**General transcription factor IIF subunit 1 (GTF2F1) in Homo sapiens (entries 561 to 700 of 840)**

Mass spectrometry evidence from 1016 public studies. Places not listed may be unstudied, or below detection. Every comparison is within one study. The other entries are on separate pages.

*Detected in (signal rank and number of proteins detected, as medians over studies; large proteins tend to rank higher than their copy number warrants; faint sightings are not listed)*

* synovial fibroblasts; #2700 of 4100 (2 studies, 1400 to 4000)
* colorectal tumor; #3300 of 6100 (3 studies, 1600 to 3400)
* pancreatic islets; #3300 of 5800 (2 studies, 3200 to 3400)
* nasal epithelium ALI culture; #2800 of 4300 (1 study)
* nasal epithelium ALI culture (Homo sapiens with Severe acute respiratory syndrome coronavirus 2); #2800 of 4300 (1 study)
* bone marrow mesenchymal stromal cells; #3400 of 5800 (1 study)
* liver metastasis; #3700 of 7000 (1 study)
* cardiac organoids; #3600 of 6600 (1 study)
* Panc 10.05 cells; #3300 of 5500 (1 study)
* RH36 cells; #3000 of 4300 (1 study)
* synovial membrane; #3800 of 7000 (1 study)
* vertebra; #3500 of 5700 (1 study)
* exocrine pancreas; #3800 of 6700 (1 study)
* transplanted colon organoids; #3200 of 4700 (1 study)
* white matter; #4100 of 6900 (1 study)
* kidney tubulointerstitium; #4100 of 6800 (1 study)
* blastocyst; #3800 of 5800 (1 study)
* OV231 cells; #4400 of 7200 (1 study)
* PEO1 cells; #4100 of 6300 (1 study)
* cervical squamous cell carcinoma cells; #4200 of 6300 (1 study)
* esophagus; #4100 of 6000 (1 study)
* placenta barrier model; #4500 of 7000 (1 study)
* prostate cancer organoids; #4700 of 7100 (1 study)
* D283 Med cells; #5700 of 9600 (1 study)
* mammary xenograft tumor (Homo sapiens with Mus musculus); #5200 of 8100 (1 study)
* prefrontal cortex; #5800 of 8500 (1 study)

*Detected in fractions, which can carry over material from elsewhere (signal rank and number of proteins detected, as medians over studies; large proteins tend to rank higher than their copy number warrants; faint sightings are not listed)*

* T-47D cells, extracellular vesicles; #110 of 690 (1 study)
* HCT116 cells, nucleoli; #150 of 970 (1 study)
* Huh7 cells, cytoplasm; #450 of 5700 (1 study)
* HEK293F cells, nucleus; #610 of 5100 (1 study)
* HEK293T cells, gel filtration complex fractions; #350 of 1500 (1 study)
* HCT116 cells, nucleus; #500 of 2300 (1 study)
* blood plasma, depleted of abundant proteins; #530 of 2200 (1 study)
* HCT116 cells, cytoplasm; #650 of 3200 (1 study)
* naive pluripotent stem cells, chromatin; #860 of 5600 (1 study)
* SU-DHL-5 cells, chromatin; #790 of 3400 (1 study)
* pancreatic cancer cell lines, cell surface; #820 of 3600 (1 study)
* MDA-MB-231 cells, membranes; #1000 of 4300 (1 study)
* BEAS-2B cells, nucleus; #980 of 3600 (1 study)
* HEK293F cells, cytoplasm; #1300 of 5700 (1 study)
* HEK293 cells, cytosol; #1000 of 3500 (1 study)
* HBEC34-KT cells, culture medium; #1400 of 5000 (1 study)
* fibroblasts, nucleus; #1800 of 6600 (1 study)
* fibroblasts, cytosol (Homo sapiens with Murine respirovirus); #1700 of 5900 (1 study)
* fibroblasts, nucleus (Homo sapiens with Murine respirovirus); #1800 of 6600 (1 study)
* fibroblasts, cytosol; #1800 of 6100 (1 study)

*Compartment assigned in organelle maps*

* nucleus; U2OS cells, NCI-H1568 cells, NCI-H1975 cells, NCI-H2009 cells, NCI-H727 cells, Flp-In 293 cells, HEK293 cells, SGBS preadipocytes, THP-1 cells, HCT116 cells

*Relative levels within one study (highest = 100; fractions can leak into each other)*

* haematopoietic and lymphoid cancer cell lines 100, large intestine cancer cell lines 76, stomach cancer cell lines 72, skin cancer cell lines 71, down to thyroid cancer cells 42
* Caki-1 cells 100, A-498 cells 50, ACHN cells 29, Caki-2 cells 8, down to ECRF24 cells 7
* PLB-985 cells 100, U-937 cells 93, HEL92.1.7 cells 84, PL-21 cells 75, down to OCI-AML3 cells 28
* SK-MEL-3 cells 100, A375 cells 89, G-361 cells 82, RPMI-7951 cells 71, down to SH-4 cells 50
* KYSE-270 cells 100, SU.86.86 cells 87, COR-L24 cells 50, TT cells 48
* HCT116 cells 100, HEK293T cells 60, RPE1 cells 58, U2OS cells 43
* SNU-387 cells 100, PH5CH hepatocytes 95, HepG2 cells 77, Huh7 cells 76, down to PLC/PRF/5 cells 35
* SK-MEL-147 cells 100, Jurkat cells 74, K562 cells 69, BLM cells 69, down to MCF7 cells 46
* PANC-1 cells 100, SW1990 cells 87, AsPC-1 cells 82, HPAC cells 61, down to Panc 10.05 cells 26
* PH5CH-LTm cells 100, SNU-387 cells 100, PH5CH cells 95, PH5CM-LTb1 cells 93, down to PLC/PRF/5 cells 35
* NCI-H23 cells culture medium 100, NCI-H1975 cells culture medium 33, NCI-H1437 cells culture medium 29
* SK-OV-3 cells 100, ES-2 cells 72, A2780 cells 66, KURAMOCHI cells 54, down to OVSAHO cells 29
* fractions of HEK293T cells: whole 100, microsomes 87, REEP5-positive ER membrane vesicles 54

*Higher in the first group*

* human A549 cells; NS1 G184R vs NS1 G184 virus (dsRNA-binding mutant, F103/M106 background): 1.6-fold (n=6)
* primary B cells isolated from human peripheral blood and cultured; EBV infection (2 days) vs uninfected: 1.4-fold (n=3)
* primary B cells isolated from human peripheral blood and cultured; EBV infection (4 days) vs uninfected: 1.4-fold (n=3)
* human cerebral organoids derived from stem cells; day 43 vs day 0 of differentiation: 1.3-fold (n=4)
* colon tissue from colorectal cancer patients; colorectal cancer tumor vs adjacent normal tissue: 1.9-fold (n=45)
* human HEK293 cells; formalin fixation vs fresh-frozen, 120 min heat incubation: 3.3-fold (n=4)
* hepatic progenitor cells (day 9 of differentiation) derived from human embryonic stem cells; HNF4A DNA-binding domain deletion vs wild type, at day 9: 2.3-fold (n=4)
* immature hepatocytes (day 16 of differentiation) derived from human embryonic stem cells; HNF4A DNA-binding domain deletion vs wild type, at day 16: 2.9-fold (n=4)
* human induced pluripotent stem cells 201B7 vs human dermal fibroblasts HDF1388 in culture; iPSC 201B7 vs parental dermal fibroblasts: 2-fold (n=3)
* human Ff-I01 iPSCs differentiated into hepatocyte-like cells in 2D culture; day 4 of differentiation vs day 0 iPSCs: 1.3-fold (n=2)
* liver tissue from patients with hepatocellular carcinoma; hepatocellular carcinoma tumor vs adjacent non-tumor tissue: 2.3-fold (n=124)
* lung tissue of non-small cell lung cancer patients; lung tumor vs normal tumor-adjacent tissue: 1.5-fold (n=25)
* early-stage non-small cell lung cancer tumours; squamous cell carcinoma vs adenocarcinoma: 1.4-fold (n=32)
* early-stage non-small cell lung cancer tumours; large cell neuroendocrine carcinoma vs adenocarcinoma: 1.5-fold (n=10)
* neural progenitor cells differentiated from human induced pluripotent stem cells vs human induced pluripotent stem cells; neural progenitor cells vs pluripotent stem cells: 1.9-fold (n=6)
* human PaTu-8902 pancreatic cancer cells; 5 uM brequinar (7 days) vs DMSO: 1.5-fold (n=3)
* laser-microdissected cells from formalin-fixed prostate tissue of a patient with signet ring cell carcinoma; signet ring carcinoma cells vs non-cancerous epithelial cells: 1.7-fold (n=3)
* human induced pluripotent stem cell-derived retinal pigment epithelium monolayers; 48 h after enzymatic dissociation vs undissociated monolayer: 1.3-fold (n=3)
* formalin-fixed paraffin-embedded soft tissue sarcoma tumours from patients; leiomyosarcoma vs undifferentiated pleomorphic sarcoma: 1.6-fold (n=10)
* culture supernatant of human THP-1 cells; TNF plus cycloheximide (24 h) vs before treatment: 2.7-fold (n=4)
* culture supernatant of human U937 cells; TNF plus Smac mimetic plus IDN-6556 (3 h) vs untreated: 1.7-fold (n=4)
* culture supernatant of human U937 cells; TNF plus Smac mimetic plus IDN-6556 (7 h) vs untreated: 2.4-fold (n=4)

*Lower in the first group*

* human 22Rv1 prostate cancer cells vs human RWPE-1 benign prostate epithelial cells; 22Rv1 prostate cancer cells vs benign RWPE-1 cells, both in MEM: 1.6-fold (n=3)
* human A549 cells; influenza A virus infection (18 h) vs mock: 3.2-fold (n=3)
* human acute myeloid leukaemia cells; TGS1 knockdown vs control shRNA: 1.6-fold (n=3)
* human ASC/TERT1 adipose-derived mesenchymal stem cells carrying an empty vector; osteogenic induction for 14 days vs growth medium (day 0), mock control cells: 2.5-fold (n=3)
* human ASC/TERT1 adipose-derived mesenchymal stem cells carrying a control shRNA vector; osteogenic induction for 14 days vs growth medium (day 0), control shRNA cells: 1.8-fold (n=3)
* cortical neurons differentiated from human induced pluripotent stem cells vs neural progenitor cells differentiated from human induced pluripotent stem cells; neurons vs neural progenitor cells: 2-fold (n=6)
* 10-week cortical organoids differentiated from human induced pluripotent stem cells vs human induced pluripotent stem cells (UCLiOO017-A-1 line); cortical organoids (IDMA medium) vs undifferentiated iPSCs: 2.6-fold (n=3)
* 10-week cortical organoids differentiated from human induced pluripotent stem cells vs human induced pluripotent stem cells (UCLiOO017-A-1 line); cortical organoids (BrainPhys medium) vs undifferentiated iPSCs: 16-fold (n=3)
* human neocortex-derived neuroepithelial stem cell cultures; 90 days of differentiation vs undifferentiated stem cells: 2.4-fold (n=3)
* culture medium of human HaCaT keratinocytes; V8 protease (24 h) vs vehicle control: 3-fold (n=5)
* human induced pluripotent stem cells undergoing hepatogenic differentiation; day 12 of hepatogenic differentiation vs day 0 undifferentiated: 2.6-fold (n=4)
* human HMC3 microglial cells; narciclasine (24 h) vs DMSO: 2-fold (n=3)
* human HMC3 microglial cells; Torin2 (24 h) vs DMSO: 2.4-fold (n=3)
* human hTERT RPE-1 retinal pigment epithelial cells; ionizing radiation-induced senescence vs proliferating cells: 1.9-fold (n=4)
* NP-40-soluble fraction of human IMR90 lung fibroblasts; replicative senescent vs proliferative, both ATP-supplemented: 1.7-fold (n=4)
* induced hepatocytes differentiated from human iPSCs in culture vs human induced pluripotent stem cells; induced hepatocytes vs iPSCs, both control: 2.2-fold (n=5)
* human hiPSC-derived Ngn2-induced neurons vs human hiPSCs; Ngn2-induced neurons (18 days) vs hiPSCs: 3-fold (n=2)
* H9 human embryonic stem cells differentiating into induced neurons by NGN2 induction; day 1 vs day 0 of neuronal differentiation: 1.3-fold (n=2)
* H9 human embryonic stem cells differentiating into induced neurons by NGN2 induction; day 2 vs day 0 of neuronal differentiation: 1.4-fold (n=2)
* day-12 induced neurons derived from human H9 embryonic stem cells; ATG12 knockout vs wild type: 1.4-fold (n=3)
* human iPSC-derived NGN2-induced glial-free excitatory neurons (igNeurons) differentiated from iPSCs; 9 days of differentiation vs undifferentiated iPSCs: 1.8-fold (n=3)
* human iPSC-derived NGN2-induced glial-free excitatory neurons (igNeurons) differentiated from iPSCs; day 40 neurons vs undifferentiated iPSCs: 4.4-fold (n=3)
* human H9 embryonic stem cell-derived induced neurons at day 20 of differentiation; ATG12 knockout vs wild type: 1.3-fold (n=4)
* human iPSC-derived cells carrying doxycycline-inducible NGN2, cultured feeder-free; day 7 of neuronal induction vs undifferentiated iPSCs: 1.6-fold (n=3)
* human iPSC-derived cells carrying doxycycline-inducible NGN2, cultured feeder-free; day 14 of neuronal induction vs undifferentiated iPSCs: 2.2-fold (n=3)
* human iPSC-derived cardiomyocytes; day 60 vs day 5 of maturation, wild type: 3.3-fold (n=3)
* human iPSC-derived cardiomyocytes; day 60 vs day 5 of maturation, cTnC D65A mutant: 5.9-fold (n=3)
* human KOLF2.1J iPSCs differentiated into neurons in culture; day 14 of neuronal differentiation vs undifferentiated iPSCs: 1.7-fold (n=5)
* human KOLF2.1J iPSCs differentiated into neurons in culture; day 21 of neuronal differentiation vs undifferentiated iPSCs: 1.9-fold (n=5)
* human KOLF2.1J iPSCs differentiated into neurons in culture; day 28 of neuronal differentiation vs undifferentiated iPSCs: 1.9-fold (n=5)
* human NGN3-inducible iPSC-derived neurons (NGN3m line) differentiated in culture; day 5 vs day 0 of doxycycline-induced NGN3 differentiation: 1.9-fold (n=3)
* human NGN3-inducible iPSC-derived neurons (NGN3m line) differentiated in culture; day 5 vs day 3 of doxycycline-induced NGN3 differentiation: 2-fold (n=3)
* human iPSC-derived (KOLF2.1J) neurons differentiated for 21 days; HSV-1 (MOI 1, 5 days) vs mock infection: 1.7-fold (n=3)
* human Ff-I01 iPSCs differentiated into hepatocyte-like cells in 2D culture; day 11 of differentiation vs day 0 iPSCs: 1.3-fold (n=3)
* human Ff-I01 iPSCs differentiated into hepatocyte-like cells in 2D culture; day 13 of differentiation vs day 0 iPSCs: 2.1-fold (n=3)
* human Ff-I01 iPSCs differentiated into hepatocyte-like cells in 2D culture; day 17 of differentiation vs day 0 iPSCs: 3.4-fold (n=2)
* human Ff-I01 iPSCs differentiated into hepatocyte-like cells in 2D culture; day 21 of differentiation vs day 0 iPSCs: 2.5-fold (n=3)
* lysosomes isolated by Lyso-IP from human K562 CRISPRi cells (total lysosomal extract); ATP6V1E1 knockdown vs non-targeting control: 2.3-fold (n=3)
* immortalized human KM155C25 skeletal muscle satellite cells; differentiation day 3 (72 h) vs proliferating myoblasts (day -1): 1.4-fold (n=3)
* immortalized human KM155C25 skeletal muscle satellite cells; differentiation day 4 (96 h) vs proliferating myoblasts (day -1): 1.6-fold (n=3)
* RNA-crosslinked protein interphase (OOPS) from human KU812 cells; RUNX1 depletion vs control: 1.5-fold (n=3)
* human MCF7 breast cancer cells; long-term estrogen deprivation vs parental regular medium: 1.5-fold (n=3)
* human MDA-MB-231 breast cancer cells; palbociclib (7 days) vs DMSO, in serum-containing medium: 2.2-fold (n=2)
* human MDA-MB-231 breast cancer cells; palbociclib (7 days) vs DMSO, serum-free medium for the last 24 h: 1.8-fold (n=3)
* human MDA-MB-435 cells; CPYPP (10 µM, 24 h) vs untreated: 1.9-fold (n=2)
* primary human myotubes differentiated in culture from skeletal muscle myoblasts in serum-free medium; IGF1 supplementation vs none, day 8 of differentiation: 1.5-fold (n=4)
* primary human myotubes differentiated in culture from skeletal muscle myoblasts in serum-free medium; day 10 vs day 1 of differentiation, without IGF1: 2.2-fold (n=4)
* primary human myotubes differentiated in culture from skeletal muscle myoblasts in serum-free medium; day 10 vs day 1 of differentiation, with IGF1: 3.4-fold (n=4)
* human PC3 prostate cancer cells vs human RWPE-1 benign prostate epithelial cells; PC3 prostate cancer cells vs benign RWPE-1 cells, both in MEM: 2-fold (n=3)
* human ReNcell neural stem cells differentiated into neurons; day 8 vs day 0 of neuronal induction, 2D culture: 1.5-fold (n=2)
* human ReNcell neural stem cells differentiated into neurons; day 18 vs day 0 of neuronal induction, 2D culture: 1.7-fold (n=2)
* human ReNcell neural stem cells differentiated into neurons; day 8 vs day 0 of neuronal induction, 3D culture: 1.8-fold (n=2)
* human ReNcell neural stem cells differentiated into neurons; day 18 vs day 0 of neuronal induction, 3D culture: 2.5-fold (n=2)
* human SH-SY5Y neuroblastoma cells; retinoic acid (7 days) vs vehicle: 1.5-fold (n=3)
* human SH-SY5Y neuroblastoma cells; retinoic acid in 10% FBS for 6 days vs undifferentiated: 3-fold (n=3)
* human SH-SY5Y neuroblastoma cells; retinoic acid then retinoic acid plus TPA in 10% FBS for 6 days vs undifferentiated: 2.1-fold (n=3)
* human SH-SY5Y neuroblastoma cells; retinoic acid in 3% FBS for 6 days vs undifferentiated: 1.7-fold (n=3)
* human SH-SY5Y neuroblastoma cells; retinoic acid then retinoic acid plus TPA in 3% FBS for 6 days vs undifferentiated: 1.6-fold (n=3)